Proteome of the frontal pole in juvenile female rhesus macaques (rows 1–429 of 6017)

Tissue from the frontal pole, the front tip of the prefrontal cortex, was taken from juvenile female rhesus macaques about 3 years old. The samples were collected for a multi-tissue study of aging. Proteins were identified and quantified label-free by data-independent acquisition against a library built from the same tissues.

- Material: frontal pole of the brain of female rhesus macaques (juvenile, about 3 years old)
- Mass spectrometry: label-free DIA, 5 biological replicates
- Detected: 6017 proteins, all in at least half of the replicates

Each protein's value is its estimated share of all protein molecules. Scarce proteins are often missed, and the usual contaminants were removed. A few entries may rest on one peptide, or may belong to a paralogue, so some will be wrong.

- A0A1D5Q7K7  3.7%
- A0A1D5QYU3  3.6%
- TUBB1 (Tubulin beta chain) [F6XQ37]  3.4%
- HBB (Hemoglobin subunit epsilon 1) [F7AV81]  2.8%
- F7B0T9  2.7%
- A0A1D5Q9B4  2.4%
- BASP1 (Brain abundant membrane attached signal protein 1) [H9ERL9]  1.3%
- GAPDH (Glyceraldehyde-3-phosphate dehydrogenase) [I2CWU4]  1.2%
- PLP1 (Myelin proteolipid protein) [I0FH09]  1%
- GLNC1 (Globin C1) [A0A1K0FU77]  1%
- ATP1A2 (Sodium/potassium-transporting ATPase subunit alpha) [H9FUV8]  0.97%
- F6Y4T3  0.93%
- MBP (Myelin basic protein) [A0A1D5QD23]  0.86%
- GNB2 (Guanine nucleotide-binding protein G(I)/G(S)/G(T) subunit beta-2) [H9FT58]  0.85%
- A0A1D5QW32  0.83%
- F7H4H9  0.72%
- PKM2 (Pyruvate kinase) [I0FSN6]  0.65%
- GFAP (Glial fibrillary acidic protein) [I2CYJ9]  0.64%
- ATP5F1A (ATP synthase subunit alpha) [A0A1D5QD91]  0.6%
- A0A1D5QAJ7  0.59%
- CAMK2A (calcium/calmodulin-dependent protein kinase) [H9EMI2]  0.57%
- EGK_14422 (Tubulin beta chain) [G7MQH0]  0.55%
- H2AFX (Histone H2A) [H9FTN1]  0.53%
- ATP1B1 (Sodium/potassium-transporting ATPase subunit beta) [F7GY84]  0.52%
- GPM6A (Neuronal membrane glycoprotein M6-a) [F7H2U5]  0.51%
- MDH1 (Malate dehydrogenase) [H9Z920]  0.51%
- UCHL1 (Ubiquitin carboxyl-terminal hydrolase) [A0A1D5RBB0]  0.5%
- LOC722929 (Tubulin beta chain) [F7HTD6]  0.5%
- ATP5F1B (ATP synthase subunit beta) [F6SIE0]  0.49%
- F7E840  0.49%
- HSPA8 (Heat shock cognate 71 kDa protein) [F6RLH5]  0.48%
- F6SYJ3  0.48%
- EGK_01542 (Heat shock 70 kDa protein 6) [G7MEA5]  0.46%
- LOC694289 (Guanine nucleotide-binding protein G(s) subunit alpha) [F6PUU7]  0.45%
- PEBP1 (Phosphatidylethanolamine-binding protein 1) [F5CI18]  0.45%
- TPI1 (Triosephosphate isomerase) [H9ZD06]  0.44%
- GNA13 (G protein subunit alpha 13) [H9EP41]  0.44%
- YWHAG (14-3-3 protein gamma) [F6XLR8]  0.4%
- GNAO1 (Guanine nucleotide-binding protein G(o) subunit alpha) [F7GQC5]  0.4%
- H2BC10 (Histone H2B) [A0A1D5RH28]  0.4%
- TUBA4A (Tubulin alpha chain) [F6QRE8]  0.39%
- MDH2 (Malate dehydrogenase) [G7MNY8]  0.39%
- TUBB4A (Tubulin beta chain) [A0A1D5QPK0]  0.39%
- EGK_00189 (phosphopyruvate hydratase) [G7MGS1]  0.38%
- EGK_07045 (Neurogranin) [G7NCV9]  0.38%
- THY1 (Thy-1 membrane glycoprotein) [F7EW76]  0.38%
- LDHB (L-lactate dehydrogenase) [F7HQ10]  0.38%
- A0A1D5R3S0  0.38%
- SYN1 (Synapsin-1) [H9EU66]  0.37%
- F7EMX4  0.36%
- STXBP1 (Syntaxin-binding protein 1) [A0A1D5Q217]  0.34%
- ENO2 (phosphopyruvate hydratase) [F6X1V9]  0.34%
- F6QAX2 (Tubulin beta chain)  0.34%
- GNB1 (Guanine nucleotide-binding protein G(I)/G(S)/G(T) subunit beta-1) [H9FT57]  0.34%
- RAB1B (small monomeric GTPase) [H9EQD3]  0.33%
- A0A1D5R944  0.32%
- TPPP (Tubulin polymerization-promoting protein) [F6YD17]  0.31%
- HSP90AB1 (Heat shock protein 90 alpha family class B member 1) [F7GST0]  0.3%
- EGK_15803 (Albumin) [G7MT40]  0.3%
- LDHA (L-lactate dehydrogenase) [F6R1N2]  0.29%
- SYT1 (Synaptotagmin) [F7GFB1]  0.29%
- EEF1A1 (Elongation factor 1-alpha) [F7AW94]  0.29%
- ALDOC (Fructose-bisphosphate aldolase) [F6ULB8]  0.28%
- A0A1D5QP80  0.28%
- SNCA (Alpha-synuclein) [G7MTE2]  0.28%
- MT-CO2 (Cytochrome c oxidase subunit 2) [P98038]  0.28%
- RAB3D (Ras-related protein Rab-3) [A0A1D5R9N2]  0.27%
- F7AP85  0.27%
- RAB6A (small monomeric GTPase) [G7NEA4]  0.27%
- SYP (Synaptophysin) [F6VGB3]  0.25%
- RAB33B (small monomeric GTPase) [F6PJJ4]  0.25%
- RAB15 (Ras-related protein Rab-15) [A0A1D5QFG1]  0.25%
- GLUL (Glutamine synthetase) [F7CAM5]  0.25%
- A0A1D5RDJ3  0.25%
- DYRK4 (dual-specificity kinase) [H9F3G6]  0.24%
- SLC1A2 (Amino acid transporter) [F6QBZ7]  0.24%
- CRMP1 (Dihydropyrimidinase-related protein 1) [F7BMS3]  0.24%
- STX1A (Syntaxin-1A) [A0A1D5QEM1]  0.23%
- ARHGEF11 (Rho guanine nucleotide exchange factor 11) [G7ME17]  0.23%
- TUBB2B (Tubulin beta chain) [I0FPV7]  0.22%
- VDAC2 (Non-selective voltage-gated ion channel VDAC2) [F7EV45]  0.21%
- CNP (2',3'-cyclic-nucleotide 3'-phosphodiesterase) [A0A1D5R6V1]  0.21%
- F6QR30  0.21%
- I2CYA0  0.21%
- RAC1 (small monomeric GTPase) [H9ZBW3]  0.2%
- CLTC (Clathrin heavy chain) [I0FP57]  0.2%
- ATP1A1 (Sodium/potassium-transporting ATPase subunit alpha) [F7HE84]  0.2%
- PPP3CA (Serine/threonine-protein phosphatase) [H9EP04]  0.2%
- NCAM1 (Neural cell adhesion molecule 1) [F6RM33]  0.19%
- SOD1 (Superoxide dismutase [Cu-Zn]) [H9FMP4]  0.19%
- YWHAE (14-3-3 protein epsilon) [A0A1D5Q9M4]  0.19%
- A0A1D5QPJ7  0.19%
- EGK_09600 (Peptidyl-prolyl cis-trans isomerase) [F7CF53]  0.19%
- SNCB (Beta-synuclein) [F7H5X2]  0.19%
- PRDX2 (Peroxiredoxin-2) [G7NLB5]  0.19%
- A0A1D5Q706  0.19%
- A0A1D5QJ49  0.18%
- HK1 (hexokinase) [H9FTP9]  0.18%
- PACSIN1 (Protein kinase C and casein kinase substrate in neurons protein 1) [G7MRS0]  0.18%
- CAMK2B (calcium/calmodulin-dependent protein kinase) [I2CYW4]  0.18%
- EGK_09938 (Endophilin-A2) [G7NLX0]  0.18%
- SPTBN1 (Spectrin beta chain) [I0FIZ4]  0.18%
- A0A1D5Q7A1  0.17%
- PGK1 (Phosphoglycerate kinase) [I0FSL5]  0.17%
- CS (Citrate synthase) [G7N7C4]  0.17%
- A0A1D5QZX6  0.16%
- UQCRC1 (Cytochrome b-c1 complex subunit 1, mitochondrial) [F6PJS7]  0.16%
- YWHAB (14-3-3 protein beta/alpha) [F6XFG9]  0.16%
- CNTN1 (Contactin-1) [F7H8N0]  0.16%
- EGK_02589 (Ig-like domain-containing protein) [G7N2S2]  0.16%
- SEPT7 (Septin) [H9YUE5]  0.16%
- MAPT (Microtubule-associated protein) [F6R387]  0.15%
- EGK_19750 (Prosaposin) [G7N278]  0.15%
- CFL1 (Cofilin 1) [A0A1D5QNJ4]  0.15%
- SYNGR1 (Synaptogyrin 1) [A0A1D5Q8X0]  0.15%
- DONSON (ATP synthase peripheral stalk subunit OSCP, mitochondrial) [F6S4N7]  0.15%
- GOT2 (Aspartate aminotransferase) [H9FT65]  0.14%
- A0A1D5Q7F7  0.14%
- NDUFA4 (Cytochrome c oxidase subunit NDUFA4) [G7MLT0]  0.14%
- A0A1D5RC92  0.14%
- ATP6V0D1 (V-type proton ATPase subunit) [A0A1D5RDE4]  0.14%
- SPTAN1 (Spectrin alpha chain, non-erythrocytic 1) [F7HLQ1]  0.14%
- ATP6V1B2 (Vacuolar proton pump subunit B) [F7GLJ4]  0.14%
- ARF1 (ADP-ribosylation factor) [F7H235]  0.14%
- COX5A (Cytochrome c oxidase subunit 5A, mitochondrial) [G7MYC6]  0.14%
- SOD2 (Superoxide dismutase [Mn], mitochondrial) [Q8HXP2]  0.14%
- GOT1 (Aspartate aminotransferase) [H9EVG6]  0.14%
- YWHAH (14-3-3 protein eta) [F6RIX6]  0.14%
- A0A1D5RD96  0.13%
- NME2 (Nucleoside diphosphate kinase) [F7H6X2]  0.13%
- CYCS (Cytochrome c) [G7MPT8]  0.13%
- SLC1A3 (Amino acid transporter) [A0A1D5Q6W9]  0.13%
- A0A1D5QBY1  0.13%
- MAP2 (Microtubule-associated protein) [F6Y384]  0.13%
- GDI2 (Rab GDP dissociation inhibitor) [F6XQP2]  0.13%
- ATP6V0A1 (V-type proton ATPase subunit a) [F7FMM0]  0.13%
- ENO3 (Beta-enolase) [H9H3J2]  0.13%
- HSPD1 (60 kDa heat shock protein, mitochondrial) [H9FTU5]  0.12%
- ATP1A3 (Sodium/potassium-transporting ATPase subunit alpha) [A0A1D5R702]  0.12%
- SLC25A4 (ADP/ATP translocase) [F6QA37]  0.12%
- PGAM1 (Phosphoglycerate mutase) [F7GGM3]  0.12%
- TNR (Tenascin-R) [F6QQZ0]  0.12%
- EGK_06583 (Hemoglobin epsilon chain) [G7NE40]  0.12%
- F6SAK8  0.12%
- SLC25A6 (ADP/ATP translocase) [H9EM10]  0.12%
- TRAP1 (Heat shock protein 75 kDa, mitochondrial) [F7EHQ6]  0.12%
- SYN2 (Synapsin-2) [F6TA37]  0.12%
- CKMT1A (Creatine kinase U-type, mitochondrial) [H9F1L5]  0.12%
- MAL2 (Mal, T cell differentiation protein 2) [F6ZLH9]  0.12%
- ACO2 (Aconitate hydratase, mitochondrial) [A0A1D5QB91]  0.12%
- ATP5F1C (ATP synthase subunit gamma) [I0FJ47]  0.11%
- EGK_07541 (Clathrin light chain) [G7NFA9]  0.11%
- HPCAL4 (Hippocalcin-like protein 4) [G7MG96]  0.11%
- SEPTIN5 (Septin) [I0FSR0]  0.11%
- EGK_17828 (Isocitrate dehydrogenase [NADP]) [G7MVX9]  0.11%
- FSCN1 (Fascin) [F7EX32]  0.11%
- LOC715954 (Ig-like domain-containing protein) [A0A1D5RDA7]  0.11%
- SYNGR3 (Synaptogyrin) [H9EP48]  0.11%
- FANCI (FA complementation group I) [F6VGH7]  0.11%
- SNCG (Gamma-synuclein) [G7N202]  0.11%
- A0A1D5RIA2  0.11%
- GDI1 (Rab GDP dissociation inhibitor) [F7FLQ1]  0.11%
- COX6B1 (Cytochrome c oxidase subunit 6B1) [Q53CG4]  0.11%
- F7CWR5  0.1%
- GPI (Glucose-6-phosphate isomerase) [F6TLQ6]  0.1%
- F7B4B7  0.1%
- SNAP91 (Clathrin coat assembly protein AP180) [F6VKT2]  0.1%
- CALM3 (EF-hand calcium-binding domain-containing protein 11) [F7F3L5]  0.1%
- AP2M1 (AP-2 complex subunit mu) [H9FPP5]  0.1%
- STK11 (ATP synthase F(1) complex subunit delta, mitochondrial) [F7ERL9]  0.1%
- ATP6V1A (V-type proton ATPase catalytic subunit A) [F7HT50]  0.098%
- F6XV50  0.098%
- VSNL1 (Visinin-like protein 1) [G7N9F6]  0.097%
- VDAC3 (Non-selective voltage-gated ion channel VDAC3) [H9EMH4]  0.096%
- CD47 (Leukocyte surface antigen CD47) [F7A802]  0.096%
- A0A1D5QRV5  0.096%
- MAP1LC3A (Microtubule associated protein 1 light chain 3 alpha) [A0A1D5QDJ4]  0.095%
- AP2A1 (AP-2 complex subunit alpha) [H9FQK7]  0.093%
- EGK_00179 (V-SNARE coiled-coil homology domain-containing protein) [G7MGK9]  0.092%
- PRDX5 (Peroxiredoxin-5) [H9H3L9]  0.092%
- ATP6 (ATP synthase subunit a) [A0A088CFX3]  0.091%
- GSTP1 (Glutathione S-transferase) [H9Z845]  0.091%
- A0A1D5Q5I8  0.091%
- UQCRC2 (Ubiquinol-cytochrome c reductase core protein II) [F6QWF3]  0.09%
- ATP2A2 (Calcium-transporting ATPase) [H9EP12]  0.09%
- SNAP25 (Multifunctional fusion protein) [G7N2Y7]  0.088%
- ATG9A (ATP-binding cassette sub-family B member 6) [F7B1Z6]  0.088%
- DNM2 (Dynamin-2) [I2CY05]  0.087%
- EGK_17651 (Pyruvate kinase) [G7MY48]  0.087%
- F7H3X5  0.087%
- NDUFS1 (NADH-ubiquinone oxidoreductase 75 kDa subunit, mitochondrial) [A0A1D5Q8E8]  0.087%
- UBE2N (E2 ubiquitin-conjugating enzyme) [H9FZA7]  0.087%
- SLC25A3 (Solute carrier family 25 member 3) [F6VER2]  0.086%
- TAGLN3 (Transgelin) [G7MK53]  0.086%
- BCAN (Brevican core protein) [F7HJ53]  0.086%
- ATP2B1 (Calcium-transporting ATPase) [F7E3S4]  0.086%
- F7GI48  0.086%
- LOC705178 (Cytochrome b-c1 complex subunit Rieske, mitochondrial) [F6V7Y3]  0.085%
- SV2A (Synaptic vesicle glycoprotein 2A) [G7MGF6]  0.085%
- PRDX6 (Peroxiredoxin-6) [F7F6H0]  0.084%
- AP2B1 (AP complex subunit beta) [H9FQN1]  0.083%
- NEFL (Neurofilament light polypeptide) [F7ED68]  0.082%
- SEPT8 (Septin) [H9Z6T9]  0.081%
- VIM (Vimentin) [G7N1N6]  0.081%
- STX1B (Syntaxin-1B) [F7DNS6]  0.081%
- AMPH (Amphiphysin) [A0A1D5QQK8]  0.08%
- SLC17A6 (Solute carrier family 17 member 6) [F6UMW2]  0.08%
- ATP2B2 (Calcium-transporting ATPase) [F7HU69]  0.08%
- CEND1 (Cell cycle exit and neuronal differentiation protein 1) [F6QDS4]  0.08%
- NPTN (Neuroplastin) [H9FAQ0]  0.079%
- EGK_21311 (Thymosin beta-4) [G8F1J7]  0.078%
- F7G702  0.078%
- ATP5PD (ATP synthase peripheral stalk subunit d, mitochondrial) [F6PTU2]  0.078%
- A0A1D5QZP3  0.078%
- TPM3 (Tropomyosin alpha-3 chain isoform 4) [H9EN02]  0.078%
- PCMT1 (Protein-L-isoaspartate O-methyltransferase) [F7GFV8]  0.077%
- RAB3B (Ras-related protein Rab-3) [F7APB8]  0.076%
- MT3 (Metallothionein) [F7C8V1]  0.076%
- SLC25A22 (Mitochondrial glutamate carrier 1) [H9FZW0]  0.076%
- COX6C (Cytochrome c oxidase subunit 6C) [F7HLV2]  0.075%
- PALM (Paralemmin-1) [A0A1D5Q535]  0.074%
- GLUD1 (Glutamate dehydrogenase 1, mitochondrial) [H9Z7V8]  0.074%
- HACD2 (Very-long-chain (3R)-3-hydroxyacyl-CoA dehydratase) [F6W0A4]  0.074%
- OXCT1 (Succinyl-CoA:3-ketoacid-coenzyme A transferase) [F7GQS5]  0.074%
- INA (Vimentin) [F7DY27]  0.073%
- A0A1D5QWZ3  0.073%
- ATP5F1 (ATP synthase subunit b) [H9FVK2]  0.073%
- IGSF8 (Immunoglobulin superfamily member 8) [F6V1H3]  0.073%
- UQCRQ (Cytochrome b-c1 complex subunit 8) [F6RLW7]  0.073%
- PFKP (ATP-dependent 6-phosphofructokinase) [H9YX92]  0.072%
- TXN (Thioredoxin) [F6RHG3]  0.072%
- F7FLE8  0.072%
- LOC114669858 (Creatine kinase U-type, mitochondrial) [F7B6Y1]  0.072%
- ACTA2 (Actin, cytoplasmic 1) [F7HJJ8]  0.072%
- LSAMP (Limbic system associated membrane protein) [F7FED6]  0.072%
- DLAT (Dihydrolipoamide acetyltransferase component of pyruvate dehydrogenase complex) [F6ZQ28]  0.072%
- TUFM (Elongation factor Tu) [F7ELD6]  0.072%
- A0A1D5QP73  0.071%
- A0A1D5QKD3  0.07%
- A0A1D5QFN7  0.07%
- CADM2 (Cell adhesion molecule 2) [A0A1D5QTE1]  0.07%
- EGK_17166 (Clathrin light chain) [G7MU17]  0.069%
- AKR1C1 (Aldo-keto reductase family 1 member C1) [H9FQN9]  0.068%
- A0A1D5R4U5  0.067%
- EGK_17426 (Microtubule associated protein 1A) [G7MX09]  0.066%
- AP2S1 (AP-2 complex subunit sigma) [A0A1D5QDS7]  0.064%
- SEPTIN11 (Septin) [A0A1D5QBP6]  0.064%
- CAP2 (Adenylyl cyclase-associated protein) [H9FNR6]  0.064%
- HPCA (Neuron-specific calcium-binding protein hippocalcin) [F7HSC9]  0.064%
- F7EGP4  0.064%
- MT1X (Metallothionein) [F7GC79]  0.063%
- F6YYC4  0.063%
- EGK_16567 (Microtubule-associated protein 1B) [G7MU92]  0.063%
- RPS27A (Ubiquitin-ribosomal protein eS31 fusion protein) [F6Q836]  0.063%
- RTN1 (Reticulon) [I2CY00]  0.062%
- HNRNPK (Heterogeneous nuclear ribonucleoprotein K) [F6VJH6]  0.062%
- F7HEQ3  0.062%
- ATP5I (ATP synthase F(0) complex subunit e, mitochondrial) [H9FVS9]  0.062%
- CRYM (Ketimine reductase mu-crystallin) [F7DC75]  0.062%
- DLG4 (Disks large homolog 4) [H9FQS6]  0.061%
- F7GMW9  0.061%
- RPH3A (Rabphilin-3A) [F7EID7]  0.06%
- SRI (Sorcin) [A0A1D5Q407]  0.06%
- DDAH1 (Dimethylarginine dimethylaminohydrolase 1) [F7HB67]  0.06%
- GSTM5 (Glutathione S-transferase) [F7HNH7]  0.059%
- EGK_13841 (Heterogeneous nuclear ribonucleoproteins A2/B1) [G7MLM6]  0.059%
- H9FX64  0.058%
- GNG3 (Guanine nucleotide-binding protein subunit gamma) [G7NCS9]  0.057%
- DYNLL2 (Dynein light chain) [H9ELW3]  0.056%
- PYGM (Alpha-1,4 glucan phosphorylase) [F6Z728]  0.056%
- RHOB (Rho-related GTP-binding protein RhoB) [G7N9H0]  0.056%
- NDUFV1 (NADH dehydrogenase [ubiquinone] flavoprotein 1, mitochondrial) [G7NBW8]  0.055%
- MAP6 (Microtubule-associated protein 6 isoform 2) [I2CU21]  0.055%
- EGK_07584 (Transitional endoplasmic reticulum ATPase) [G7NFE9]  0.055%
- AP1B1 (AP complex subunit beta) [F7FHI8]  0.054%
- CORO1A (Coronin) [G7NQK0]  0.054%
- HSPCA (Heat shock 90kDa protein 1, alpha) [Q3YAP6]  0.054%
- EGK_21185 (NAD(P) transhydrogenase, mitochondrial) [G8F1B8]  0.054%
- EGK_20295 (Uncharacterized protein) [G7NSB2]  0.053%
- NFASC (Neurofascin isoform 3) [H9EUG0]  0.053%
- DNM3 (Dynamin-3) [F7FCG5]  0.053%
- DLD (Dihydrolipoyl dehydrogenase) [A0A1D5Q7R9]  0.053%
- A0A1D5RJI4  0.053%
- OPCML (Opioid binding protein/cell adhesion molecule like) [A0A1D5RIB8]  0.053%
- ATP6V1E1 (ATPase H+ transporting V1 subunit E1) [A0A1D5Q5L0]  0.053%
- PRDX3 (Thioredoxin-dependent peroxide reductase, mitochondrial) [A0A1D5Q4H6]  0.052%
- IFITM10 (Cathepsin D) [F7H7Y3]  0.052%
- RAN (GTP-binding nuclear protein Ran) [A0A1D5Q7K4]  0.052%
- ADD1 (Alpha-adducin) [F7HMM7]  0.052%
- SUCLA2 (Succinate--CoA ligase [ADP-forming] subunit beta, mitochondrial) [H9EWH0]  0.052%
- TINF2 (Magnesium-dependent phosphatase 1) [A0A1D5RB17]  0.052%
- EGK_14078 (Receptor-type tyrosine-protein phosphatase zeta) [G7MM76]  0.052%
- EGK_12652 (Proline-rich transmembrane protein 2) [G7NQI0]  0.051%
- PRDX1 (Peroxiredoxin-1) [G7MGP8]  0.051%
- EGK_16033 (Ankyrin-2) [G7MRU2]  0.051%
- A0A1D5QEI2  0.051%
- A0A1D5R3V0  0.051%
- ATP1B2 (Sodium/potassium-transporting ATPase subunit beta) [G7NIG8]  0.051%
- LOC714001 (Histone H2B) [F6TWY4]  0.051%
- FABP3 (Fatty acid binding protein 3) [G7MI71]  0.051%
- A0A1D5R070  0.051%
- F7EZT6  0.051%
- PCBP2 (Poly(rC) binding protein 2) [F7HME5]  0.05%
- PFN1 (Profilin) [F7H2A5]  0.05%
- SH3GL2 (SH3 domain containing GRB2 like 2, endophilin A1) [A0A1D5QW13]  0.05%
- WDR1 (WD repeat-containing protein 1) [H9ET64]  0.05%
- G7N6T5  0.05%
- NDUFB10 (NADH dehydrogenase [ubiquinone] 1 beta subcomplex subunit 10) [H9FUT7]  0.049%
- OMG (Oligodendrocyte-myelin glycoprotein) [F7GZA4]  0.049%
- EGK_06080 (Reticulon) [G7NCQ8]  0.049%
- PPP2CB (Serine/threonine-protein phosphatase) [F7HSM1]  0.049%
- RHOA (Ras homolog family member A) [G7MIM5]  0.049%
- NDUFA9 (NADH dehydrogenase [ubiquinone] 1 alpha subcomplex subunit 9, mitochondrial) [F7H7P1]  0.049%
- ANXA6 (Annexin) [H9ESF6]  0.049%
- A0A1D5Q193  0.048%
- SEPTIN4 (Septin 4) [A0A1D5R9L4]  0.048%
- MOG (Myelin-oligodendrocyte glycoprotein) [F7CI13]  0.048%
- LASP1 (LIM and SH3 domain protein 1) [F7CPT5]  0.048%
- A0A1D5QAG6  0.048%
- PDIA3 (Protein disulfide-isomerase) [F6W4X0]  0.047%
- CYC1 (Cytochrome c1, heme protein, mitochondrial) [F7DMP6]  0.047%
- PRKDC (DNA-dependent protein kinase catalytic subunit) [F6SP41]  0.047%
- CDC42 (Cell division control protein 42 homolog) [F7FVX9]  0.047%
- ABAT (4-aminobutyrate aminotransferase) [A0A1D5QSB1]  0.047%
- GLS (glutaminase) [H9ESE7]  0.047%
- KIAA1045 (PHD finger protein 24) [G7NFF2]  0.047%
- HSPA9 (Stress-70 protein, mitochondrial) [H9FTU4]  0.047%
- HSPA5 (Endoplasmic reticulum chaperone BIP) [F7C3R1]  0.047%
- ENO1 (phosphopyruvate hydratase) [I0FL72]  0.047%
- A0A1D5QUZ8  0.047%
- SYN3 (Synapsin III) [F7HFD1]  0.046%
- PPP2R1A (Protein phosphatase 2 scaffold subunit Aalpha) [F6RRV0]  0.046%
- HSPA1B (Heat shock 70 kDa protein 1A/1B) [G7MRK7]  0.046%
- A0A1D5R8D1  0.046%
- Q4FZ96 (Reticulon)  0.046%
- MAPRE3 (Microtubule-associated protein RP/EB family member 3) [F7B5Z1]  0.046%
- RTN4 (Reticulon) [F6UZQ6]  0.045%
- CD200 (OX-2 membrane glycoprotein) [F6XT18]  0.045%
- MAOB (Amine oxidase) [F7D3H3]  0.044%
- LANCL1 (Glutathione S-transferase LANCL1) [A0A1D5QU99]  0.044%
- EGK_13188 (Protein KNP-I) [G7MMH7]  0.044%
- I2CUW4  0.044%
- NDUFC2 (NADH dehydrogenase [ubiquinone] 1 subunit C2) [F7HK78]  0.044%
- F6W271  0.044%
- BIN1 (Bridging integrator 1) [A0A1D5Q949]  0.043%
- DPYS (Dihydropyrimidinase) [F7FXK5]  0.043%
- SV2B (Synaptic vesicle glycoprotein 2B) [F6VJM4]  0.043%
- ATP8B3 (Phospholipid-transporting ATPase) [A0A1D5QUF3]  0.043%
- SCAMP5 (Secretory carrier-associated membrane protein) [F6ZIL5]  0.043%
- DNM1L (Dynamin-1-like protein) [F7GI57]  0.042%
- ARPC4 (Actin-related protein 2/3 complex subunit 4) [F7GWC3]  0.042%
- SFXN1 (Sidoreflexin) [F7DBC0]  0.042%
- PTGES3 (Prostaglandin E synthase 3) [A0A1D5Q915]  0.042%
- SLC25A12 (Calcium-binding mitochondrial carrier protein Aralar1) [F7F2U3]  0.042%
- DPP6 (A-type potassium channel modulatory protein DPP6) [I2CUC9]  0.041%
- UBA1 (Ubiquitin-like modifier-activating enzyme 1) [G7NT38]  0.041%
- RAB3C (Ras-related protein Rab-3) [F7CYU0]  0.041%
- EGK_17028 (Synaptopodin) [G7MVM7]  0.04%
- IDH3G (Isocitrate dehydrogenase [NAD] subunit, mitochondrial) [A0A1D5QTA6]  0.04%
- DSE (Dermatan sulfate epimerase) [F6SXM2]  0.04%
- NCAN (Neurocan core protein) [H9FQA9]  0.039%
- GPM6B (Glycoprotein M6B) [G7MKT7]  0.039%
- ADD2 (Adducin 2) [F7CGX1]  0.039%
- EEF2 (Elongation factor 2) [A0A1D5QQX5]  0.039%
- TKT (Transketolase) [I0FJ64]  0.039%
- NDUFA10 (NADH dehydrogenase [ubiquinone] 1 alpha subcomplex subunit 10, mitochondrial) [A0A1D5QYX5]  0.039%
- FLOT1 (Flotillin) [G7MRG3]  0.039%
- LOC708660 (Ubiquinol-cytochrome c reductase hinge protein) [F6Z424]  0.039%
- EGK_11064 (Synaptotagmin-5) [G7NNT4]  0.038%
- F7EW39  0.038%
- ATP5E (ATP synthase F1 subunit epsilon) [Q6VEU4]  0.038%
- RAB11B (small monomeric GTPase) [H9ZFC3]  0.038%
- DIAPH1 (Protein diaphanous homolog 1) [F6V4Y9]  0.038%
- PHYHIP (Phytanoyl-CoA hydroxylase-interacting protein) [F7HAA3]  0.038%
- CCT8 (T-complex protein 1 subunit theta) [G7MN53]  0.038%
- ACOT7 (palmitoyl-CoA hydrolase) [A0A1D5QII6]  0.038%
- PRKAG1 (5'-AMP-activated protein kinase subunit gamma-1) [A0A1D5QVK6]  0.038%
- STMN2 (Stathmin) [A0A1D5Q6C7]  0.038%
- APAF1 (Apoptotic protease-activating factor 1) [F6U0K7]  0.038%
- CNRIP1 (CB1 cannabinoid receptor-interacting protein 1) [F7G8D9]  0.037%
- SEPTIN6 (Septin) [F6TJ60]  0.037%
- KATNAL2 (Katanin p60 ATPase-containing subunit A-like 2) [F7DD56]  0.037%
- CPLX2 (Complexin-2) [H9EPA2]  0.037%
- DLST (Dihydrolipoyllysine-residue succinyltransferase component of 2-oxoglutarate dehydrogenase complex, mitochondrial) [F6YI09]  0.037%
- A0A1D5R5B2  0.037%
- ARHGDIA (Rho GDP-dissociation inhibitor 1) [H9FB02]  0.037%
- A0A1D5QVT4  0.036%
- CARNS1 (Carnosine synthase 1) [A0A1D5RJN0]  0.036%
- NPEPPS (Aminopeptidase) [F6TM63]  0.036%
- GNG7 (Guanine nucleotide-binding protein subunit gamma) [F7BB02]  0.036%
- H9FVN2  0.036%
- F1D882 (Anti-quaternary epitope monoclonal antibody heavy chain)  0.036%
- RAB2A (small monomeric GTPase) [H9EMC7]  0.036%
- F6RL33 (Ig-like domain-containing protein)  0.036%
- GNAI1 (Guanine nucleotide-binding protein G(i) subunit alpha-1) [F7EZT2]  0.035%
- DYNC1H1 (Cytoplasmic dynein 1 heavy chain 1) [F6VUB3]  0.035%
- SUCLG1 (Succinate--CoA ligase [ADP/GDP-forming] subunit alpha, mitochondrial) [G7NAH3]  0.035%
- F7HS59 (Uncharacterized protein)  0.035%
- PAK1 (non-specific serine/threonine protein kinase) [H9EM79]  0.035%
- CADM3 (Cell adhesion molecule 3) [G7ME45]  0.035%
- ARPC1A (Actin-related protein 2/3 complex subunit) [H9FNS7]  0.035%
- PCBP1 (Poly(rC)-binding protein 1) [G7NA92]  0.035%
- ALDH2 (aldehyde dehydrogenase (NAD(+))) [F6USB4]  0.035%
- H1-4 (H1.4 linker histone, cluster member) [F7HAN9]  0.034%
- MAPK3 (Mitogen-activated protein kinase) [H9F856]  0.034%
- A0A1D5RG05  0.034%
- RAB7A (Ras-related protein Rab-7a) [G7N7V5]  0.034%
- KRAS (small monomeric GTPase) [F6SG80]  0.034%
- AK5 (Adenylate kinase isoenzyme 5) [F6V935]  0.034%
- CTBP1 (C-terminal-binding protein 1) [A0A1D5RJE7]  0.034%
- EGK_09812 (Basigin) [G7NKX1]  0.034%
- PRKCG (Protein kinase C) [F7H3B3]  0.034%
- NCKAP1 (Nck-associated protein 1) [F7BW72]  0.033%
- C14H11orf91 (CD59 glycoprotein) [A0A1D5RK97]  0.033%
- SFXN3 (Sidoreflexin) [I0FVF2]  0.033%
- EGK_13229 (Brain-specific antigen PCP-4) [G7MMR4]  0.033%
- NCAM2 (Neural cell adhesion molecule 2) [A0A1D5QQE5]  0.033%
- NRCAM (Neuronal cell adhesion molecule) [H9F9N2]  0.033%
- A0A1D5QT60  0.033%
- CLTCL1 (Clathrin heavy chain) [A0A1D5RG48]  0.033%
- NDUFA13 (NADH dehydrogenase [ubiquinone] 1 alpha subcomplex subunit 13) [I0FJX5]  0.033%
- PHYHIPL (Phytanoyl-CoA 2-hydroxylase interacting protein like) [H9EM71]  0.033%
- A0A1D5Q4P4  0.033%
- A0A1D5QUF4  0.033%
- EGK_00555 (ADP-ribosylhydrolase ARH3) [F7GY61]  0.033%
- NIPSNAP1 (Nipsnap homolog 1) [H9G114]  0.032%
- HSPA12A (Heat shock 70 kDa protein 12A) [H9F9P1]  0.032%
- GLS2 (glutaminase) [A0A1D5R0A7]  0.032%
- HNRNPH1 (Heteroous nuclear ribonucleoprotein H1) [F7G3L4]  0.032%

Tubulins, myelin proteins (PLP1, MBP), the astrocyte marker GFAP and neuronal proteins such as BASP1, CAMK2A, UCHL1 and synapsin-1 rank near the top, as expected for cerebral cortex. Hemoglobin chains rank high because the tissue contains blood. Many abundant rows carry only uncharacterized macaque accessions, and some gene names, such as TUBB1, probably reflect peptides shared among related family members.